Bos taurus RPS16 (Small ribosomal subunit protein uS9)

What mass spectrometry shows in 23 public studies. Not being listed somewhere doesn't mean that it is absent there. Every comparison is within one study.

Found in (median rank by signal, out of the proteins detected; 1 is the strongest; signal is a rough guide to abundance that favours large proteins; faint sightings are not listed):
- granulosa cells — #33 of 4100 (1 study)
- myoblasts — #42 of 4800 (1 study)
- soft palate epithelial cells (Bos taurus with Foot-and-mouth disease virus) — #51 of 2400 (1 study)
- endometrial epithelial cells — #220 of 1700 (1 study)
- submandibular gland — #300 of 3100 (1 study)
- anterior pituitary — #340 of 3800 (1 study)
- peripheral blood lymphocytes — #300 of 1900 (1 study)
- cumulus cells — #320 of 2100 (1 study)
- liver — #260 of 720 (1 study)
- MDBK cells — #590 of 3100 (1 study)
- testis — #710 of 4400 (1 study)
- blastocyst — #500 of 2200 (2 studies, 120 to 870)
- MDBK cells (Bos taurus with Caprine alphaherpesvirus 1) — #630 of 3100 (1 study)
- blood serum — #240 of 400 (1 study)
- kidney — #900 of 5200 (1 study)
- milk somatic cells — #570 of 1500 (1 study)
- rumen epithelium — #860 of 3000 (1 study)
- 8-12 cell embryo — #970 of 1600 (1 study)
- arcuate nucleus — #1900 of 4300 (1 study)

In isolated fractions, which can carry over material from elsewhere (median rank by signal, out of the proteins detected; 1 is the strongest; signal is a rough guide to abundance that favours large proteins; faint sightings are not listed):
- uterine fluid, extracellular vesicles — #110 of 1600 (2 studies, 100 to 110)
- bone, guanidine HCl extract — #170 of 620 (1 study)

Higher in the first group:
- corpus luteum of German Fleckvieh dairy cows | pregnancy month >7 vs month 1-2 | 1.9x (n=8)

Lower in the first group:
- corpus luteum of German Fleckvieh dairy cows | estrous cycle day 8-12 vs day 5-7 | 2.3x (n=8)
- primary bovine myoblast lines derived from skeletal muscle and expanded in culture | conventional differentiation medium vs undifferentiated myoblasts in myoblast medium | 1.8x (n=2)

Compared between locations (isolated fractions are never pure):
- insoluble fraction of lens cortex fiber cells from bovine lenses | outer cortex region 1 vs outer cortex region 2 | 2.4x higher (n=4)
- insoluble fraction of lens cortex fiber cells from bovine lenses | outer cortex region 2 vs inner cortex | 10x higher (n=4)